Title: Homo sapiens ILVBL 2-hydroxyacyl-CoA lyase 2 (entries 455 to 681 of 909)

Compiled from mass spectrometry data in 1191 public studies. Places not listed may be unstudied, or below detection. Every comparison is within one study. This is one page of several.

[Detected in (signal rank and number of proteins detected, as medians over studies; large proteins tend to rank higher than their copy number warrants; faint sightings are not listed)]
  SEM cells	rank 2500 of 8100 (1 study)
  MRC-5 cells (Homo sapiens with Simian adenovirus Y25 with Severe acute respiratory syndrome coronavirus 2)	rank 2200 of 5900 (1 study)
  cardiac fibroblasts	rank 1600 of 3200 (2 studies)
  HEK293T cells	rank 2100 of 5600 (36 studies, middle half 1600 to 2600)
  OVCAR-8 cells	rank 2200 of 6300 (2 studies, 1900 to 2600)
  luminal progenitor cells	rank 2200 of 5800 (1 study)
  skin	rank 1700 of 3600 (8 studies, middle half 1200 to 2600)
  MAST109 cells	rank 2600 of 8700 (1 study)
  skeletal muscle	rank 1800 of 4200 (3 studies, 1100 to 2800)
  vertebra	rank 2100 of 5700 (1 study)
  bone marrow mesenchymal progenitor cells	rank 1700 of 3500 (1 study)
  LP-1 cells	rank 2600 of 8100 (1 study)
  KG-1a cells	rank 2200 of 6000 (1 study)
  choroid plexus organoids	rank 2300 of 6300 (1 study)
  THP-1 macrophages (Homo sapiens with Vaccinia virus)	rank 2400 of 7200 (1 study)
  iPSC-derived podocytes	rank 1700 of 3400 (1 study)
  C-28/I2 cells	rank 1800 of 3800 (1 study)
  MD55A3 cells	rank 2500 of 7700 (1 study)
  NCI-H1568 cells	rank 2400 of 7200 (1 study)
  MDA-MB-231 cells	rank 1900 of 4500 (31 studies, middle half 1500 to 2200)
  fibroblasts	rank 2200 of 5700 (6 studies, 1100 to 3000)
  SK-N-SH cells (Homo sapiens with Severe acute respiratory syndrome coronavirus 2)	rank 2000 of 4600 (1 study)
  Huh1 cells	rank 2200 of 5900 (2 studies, 1900 to 2600)
  blastocyst	rank 2200 of 5800 (1 study)
  Huh7 cells (Homo sapiens with Poliovirus)	rank 1200 of 1800 (1 study)
  frontal lobe	rank 1600 of 3000 (1 study)
  THP-1 cells	rank 2200 of 5500 (14 studies, middle half 1900 to 2500)
  stem cell-derived cerebral organoids	rank 2200 of 5600 (1 study)
  HaCaT cells	rank 2400 of 6600 (5 studies, 1200 to 3200)
  ACH-3P cells	rank 1500 of 2600 (1 study)
  Huh7 cells (Homo sapiens with Severe acute respiratory syndrome coronavirus 2)	rank 2200 of 5900 (2 studies, 1600 to 2900)
  CHME3 cells	rank 1800 of 3800 (1 study)
  SF188 cells	rank 1500 of 2800 (1 study)
  CA1 region of hippocampus	rank 2100 of 5300 (1 study)
  pluripotent stem cell-derived neurons	rank 1900 of 4100 (1 study)
  MRC-5 cells	rank 2000 of 4700 (2 studies, 1800 to 2200)
  perirhinal cortex	rank 2100 of 4900 (1 study)
  Capan-2 cells	rank 1400 of 2400 (3 studies, 760 to 1600)
  breast tumor	rank 2000 of 4400 (6 studies, 540 to 2700)
  LN-229 cells	rank 1600 of 2900 (1 study)
  cortical neurons	rank 1400 of 2200 (1 study)
  iPSC-derived astrocytes (Homo sapiens with JC polyomavirus)	rank 2600 of 7600 (1 study)
  kidney tubules	rank 2100 of 5000 (1 study)
  germinal vesicle oocytes	rank 2300 of 6000 (1 study)
  2102Ep cells	rank 1700 of 3200 (1 study)
  MEG-01 cells	rank 2600 of 7300 (2 studies, 2400 to 2700)
  IMR-90 cells	rank 2600 of 7500 (1 study)
  premotor cortex	rank 1800 of 3700 (1 study)
  AML cells	rank 2300 of 5800 (4 studies, 2100 to 3000)
  Jurkat cells	rank 2500 of 6700 (12 studies, middle half 2000 to 2800)
  SaOS-2 cells	rank 2500 of 7000 (1 study)
  UT-7 cells	rank 2300 of 5900 (1 study)
  SK-N-SH cells	rank 1700 of 3300 (1 study)
  HepaRG cells	rank 1400 of 2200 (2 studies, 1400 to 1500)
  RC-K8 cells	rank 2700 of 7800 (1 study)
  SW620 cells	rank 2500 of 6700 (4 studies, 820 to 3200)
  temporal artery	rank 2000 of 4200 (1 study)
  iPSC-derived midbrain progenitor cells	rank 2500 of 6700 (1 study)
  AMO-1 cells	rank 2200 of 5300 (1 study)
  hTERT RPE-1 cells	rank 2600 of 7100 (3 studies, 1600 to 2600)
  A549 cells (Homo sapiens with Severe acute respiratory syndrome coronavirus 2)	rank 1900 of 4100 (4 studies, 1600 to 2100)
  keratinocytes	rank 2000 of 4100 (6 studies, 1300 to 2600)
  OECM-1 cells	rank 2500 of 6700 (1 study)
  cervical squamous cell carcinoma cells	rank 2400 of 6300 (1 study)
  myotubes	rank 1900 of 3700 (2 studies, 980 to 2700)
  pancreatic tumor epithelium	rank 1700 of 3200 (1 study)
  neuroepithelial stem cells	rank 1700 of 3200 (1 study)
  cartilage chondrocytes	rank 1700 of 3100 (1 study)
  occipital artery	rank 2000 of 4200 (1 study)
  DLD-1 cells	rank 2100 of 4600 (7 studies, 1000 to 2100)
  iPSC-derived cortical neurons	rank 2300 of 5500 (2 studies, 2100 to 2400)
  mobilized peripheral blood CD34+ cells	rank 2800 of 8300 (1 study)
  SK-N-SH cells (Homo sapiens with Japanese encephalitis virus)	rank 1700 of 3200 (1 study)
  double-positive cells	rank 2300 of 5800 (1 study)
  SK-OV-3 cells	rank 2200 of 4800 (1 study)
  skin-derived mast cells	rank 2000 of 4100 (1 study)
  white matter	rank 2200 of 5200 (2 studies, 2100 to 2400)
  H9 embryonic stem cells	rank 2100 of 4600 (1 study)
  bone marrow plasma cells	rank 2200 of 4900 (2 studies, 1500 to 2800)
  limbal epithelial stem cells	rank 2000 of 4100 (1 study)
  GAMG cells	rank 2600 of 7000 (2 studies, 2400 to 2800)
  NT2-D1 cells	rank 2200 of 4800 (1 study)
  KM12C cells	rank 2600 of 6800 (1 study)
  skull bone marrow	rank 2100 of 4300 (1 study)
  Merkel cell carcinoma xenograft tumor (Homo sapiens with Mus musculus)	rank 3200 of 11000 (1 study)
  medulloblastoma	rank 2800 of 7700 (2 studies, 2500 to 3100)
  trophectoderm-like cells	rank 2900 of 8600 (1 study)
  NCI-H23 cells	rank 2400 of 6100 (2 studies, 1600 to 3300)
  exocrine pancreas parenchyma	rank 2400 of 5900 (1 study)
  Mast97 cells	rank 2900 of 8700 (1 study)
  SK-N-SH cells (Homo sapiens with West Nile virus)	rank 1800 of 3200 (1 study)
  cardiac organoids	rank 2300 of 5200 (2 studies, 1400 to 3100)
  thyroid gland	rank 2000 of 4100 (2 studies, 1600 to 2500)
  HMEC-1 cells	rank 1800 of 3300 (1 study)
  VM-Cub-1 cells	rank 1600 of 2400 (1 study)
  HMy2.C1R cells	rank 2800 of 7700 (1 study)
  OE19 cells	rank 1800 of 3200 (1 study)
  neurons	rank 2400 of 5800 (1 study)
  ascending colon	rank 1500 of 2300 (1 study)
  ileum	rank 1900 of 3500 (1 study)
  neutrophils	rank 2300 of 5000 (1 study)
  adipose-derived stem cells	rank 1800 of 3100 (1 study)
  ovarian carcinoma	rank 2100 of 4400 (1 study)
  HK-2 cells (Homo sapiens with Severe acute respiratory syndrome coronavirus 2)	rank 2100 of 4300 (1 study)
  KMS-34 cells	rank 2200 of 4700 (1 study)
  MUTZ-3 cells	rank 2100 of 4200 (1 study)
  circulating osteoprogenitor cells	rank 1700 of 2900 (1 study)
  KM12L4a cells	rank 2400 of 5600 (1 study)
  KG-1 cells	rank 2500 of 6000 (1 study)
  breast cell lines	rank 1600 of 2300 (1 study)
  H226 cells	rank 1800 of 3100 (1 study)
  Ramos cells	rank 2700 of 6700 (2 studies, 2100 to 3200)
  coronary artery smooth muscle cells	rank 2000 of 3600 (2 studies, 1700 to 2200)
  dental pulp stem cells	rank 2200 of 4400 (1 study)
  high-grade glioma	rank 2200 of 4600 (1 study)
  QH cells	rank 2000 of 3500 (1 study)
  hippocampus	rank 2100 of 4200 (3 studies, 1900 to 2500)
  leukemic stem/progenitor cells	rank 2900 of 7800 (1 study)
  HT-29 cells	rank 2900 of 7500 (5 studies, 940 to 3200)
  lung tumor	rank 2300 of 4700 (5 studies, 1200 to 3100)
  skull	rank 2200 of 4200 (2 studies, 1800 to 2500)
  HBEC3-KT cells	rank 2300 of 4600 (1 study)
  HLE-B3 cells	rank 2300 of 4600 (1 study)
  RS4;11 cells	rank 2600 of 5800 (1 study)
  OCI-AML5 cells	rank 2600 of 5900 (1 study)
  SKM-1 cells	rank 2600 of 6000 (1 study)
  kidney tubular epithelial cells	rank 3200 of 9200 (1 study)
  KM12SM cells	rank 2800 of 6700 (1 study)
  MDA-MB-415 cells	rank 2200 of 4000 (1 study)
  T cells	rank 2100 of 3900 (4 studies, 1900 to 2400)
  SW480 and SW620 cells	rank 2100 of 3700 (1 study)
  fibroblasts (Homo sapiens with Murine respirovirus)	rank 2900 of 7300 (1 study)
  intermediate monocytes	rank 2200 of 4100 (1 study)
  EA.hy926 cells	rank 3000 of 7900 (2 studies, 2300 to 3800)
  Panc-1 cells	rank 2800 of 6600 (5 studies, 1500 to 3100)
  RPE1 cells	rank 2100 of 3800 (4 studies, 1700 to 2200)
  SIG-M5 cells	rank 2600 of 5800 (1 study)
  THP-1 macrophages	rank 2400 of 4900 (7 studies, 1600 to 3200)
  NLF cells	rank 2100 of 3600 (1 study)
  aortic valve	rank 2100 of 3800 (1 study)
  skin mast cells	rank 1900 of 2900 (1 study)
  HFF-1 cells (Homo sapiens with Monkeypox virus)	rank 1900 of 3000 (1 study)
  A549-ACE2 cells (Homo sapiens with Severe acute respiratory syndrome-related coronavirus)	rank 2600 of 5700 (1 study)
  VCaP cells	rank 2800 of 6300 (2 studies, 2400 to 3200)
  RCC4 cells	rank 2800 of 6300 (1 study)
  H1975 cells	rank 1900 of 3000 (1 study)
  CD8+ CAR-T cells	rank 2800 of 6400 (1 study)
  ARPE-19 cells	rank 2900 of 6600 (2 studies, 2800 to 2900)
  KGN cells	rank 2300 of 4100 (3 studies, 2200 to 2500)
  Expi293F cells	rank 2100 of 3400 (1 study)
  olfactory bulb	rank 1900 of 3000 (2 studies, 1800 to 2100)
  substantia nigra	rank 2500 of 5000 (2 studies, 2000 to 3100)
  colorectal adenoma	rank 2800 of 6300 (2 studies, 2300 to 3300)
  soleus muscle	rank 2400 of 4700 (2 studies, 1800 to 3000)
  U937 cells	rank 2700 of 5800 (5 studies, 2100 to 2900)
  brainstem	rank 2300 of 4000 (1 study)
  stratum corneum	rank 2100 of 3500 (1 study)
  JJN-3 cells	rank 3300 of 8400 (1 study)
  T-ALL cells	rank 2500 of 4800 (2 studies, 1300 to 3600)
  medulla oblongata	rank 1900 of 2900 (1 study)
  dermal microvascular endothelial cells	rank 2900 of 6700 (2 studies, 1900 to 3900)
  dermal lymphatic endothelial cells	rank 2400 of 4600 (1 study)
  MOLT-4 cells	rank 2700 of 5600 (2 studies, 2300 to 3100)
  SW480 cells	rank 3000 of 6900 (7 studies, 1600 to 4100)
  OCI-AML2 cells	rank 2600 of 5200 (2 studies, 2500 to 2700)
  lymphoma cell lines	rank 3500 of 9100 (1 study)
  HEL92.1.7 cells	rank 2800 of 5800 (1 study)
  NB4 cells	rank 2600 of 4900 (2 studies, 2300 to 2800)
  A1847 cells	rank 2400 of 4400 (1 study)
  Caki-2 cells	rank 2100 of 3300 (1 study)
  cerebellum	rank 2200 of 3700 (4 studies, 750 to 2600)
  Caki-1 cells	rank 2100 of 3400 (1 study)
  femoral artery	rank 2200 of 3600 (1 study)
  telencephalic organoids	rank 2800 of 5900 (1 study)
  oral squamous cell carcinoma	rank 2500 of 4600 (1 study)
  A2780 cells	rank 3200 of 7300 (3 studies, 2000 to 3200)
  KBM-7 cells	rank 3200 of 7500 (1 study)
  TIG-3 cells	rank 3000 of 6700 (1 study)
  AC16 cells	rank 3000 of 6500 (2 studies, 2700 to 3300)
  iPSC-derived midbrain dopaminergic neurons	rank 3100 of 6800 (2 studies, 1900 to 4200)
  vertebra bone marrow	rank 2700 of 5400 (1 study)
  gingival fibroblasts (Homo sapiens with Human alphaherpesvirus 1)	rank 2700 of 5200 (1 study)
  H4 neuroglioma cells	rank 2200 of 3500 (1 study)
  HaCaT cells (Homo sapiens with Human alphaherpesvirus 1)	rank 3000 of 6600 (1 study)
  IMR-32 cells	rank 2100 of 3200 (1 study)
  ERα-CALUX cells	rank 2600 of 4700 (1 study)
  CaOV3 cells	rank 2700 of 5000 (1 study)
  intracellular in epithelial cells (Pseudomonas aeruginosa with Homo sapiens)	rank 2500 of 4200 (1 study)
  ACHN cells	rank 2200 of 3400 (1 study)
  epidermis of skin equivalent	rank 2300 of 3700 (1 study)
  pluripotent stem cells	rank 2900 of 5600 (1 study)
  HEL cells	rank 2800 of 5500 (1 study)
  SKOV3-IP1 cells	rank 3000 of 6300 (1 study)
  carotid atherosclerotic plaque	rank 2600 of 4400 (1 study)
  olfactory mucosa	rank 2200 of 3300 (1 study)
  iPSC-derived cardiomyocyte differentiation culture	rank 2600 of 4400 (1 study)
  tumor	rank 3100 of 6200 (1 study)
  SD-1 cells	rank 3000 of 5700 (1 study)
  K562 cells	rank 3400 of 7300 (13 studies, middle half 3200 to 3800)
  A549-ACE2 cells	rank 3000 of 5700 (3 studies, 2800 to 3100)
  blood	rank 2300 of 3400 (1 study)
  ECRF24 cells	rank 2300 of 3300 (1 study)
  pelvis bone marrow	rank 3000 of 5500 (1 study)
  A549-ACE2 cells (Homo sapiens with Severe acute respiratory syndrome coronavirus 2)	rank 3000 of 5700 (3 studies, 2600 to 3100)
  nasal mucosa	rank 2500 of 4000 (1 study)
  RPTEC/TERT1 cells	rank 2600 of 4000 (1 study)
  peripheral blood mononuclear cells	rank 3300 of 6300 (3 studies, 2400 to 3500)
  JeKo-1 cells	rank 3100 of 5500 (1 study)
  PL-21 cells	rank 3100 of 5700 (1 study)
  OCI-AML3 cells	rank 3200 of 6000 (1 study)
  tumor-associated macrophages	rank 2800 of 4700 (2 studies, 1600 to 4100)
  LPS141 cells	rank 3400 of 6600 (1 study)
  H460 cells	rank 2900 of 4800 (2 studies, 1800 to 4000)
  AC16 cells (Homo sapiens with Severe acute respiratory syndrome coronavirus 2)	rank 2800 of 4400 (1 study)
  LX-2 cells	rank 3600 of 7300 (2 studies, 3000 to 4200)
  OCI-Ly1 cells	rank 3800 of 7900 (1 study)
  NIH:OVCAR-3 cells	rank 3000 of 4900 (1 study)
  trophoblast stem cells	rank 3100 of 5200 (2 studies, 2500 to 3800)
  tonsil	rank 3100 of 5000 (1 study)
  peripheral blood leukocytes	rank 2800 of 4100 (1 study)
  temporal cortex	rank 3200 of 5300 (1 study)
  naive T cells	rank 3200 of 5400 (1 study)
  KM12 cells	rank 3600 of 6700 (1 study)
  iPSC-derived dopaminergic neurons	rank 4200 of 8800 (1 study)
  143B cells	rank 3000 of 4500 (1 study)
  pancreatic stroma	rank 3300 of 5300 (1 study)
  2-cell embryo	rank 3500 of 6100 (1 study)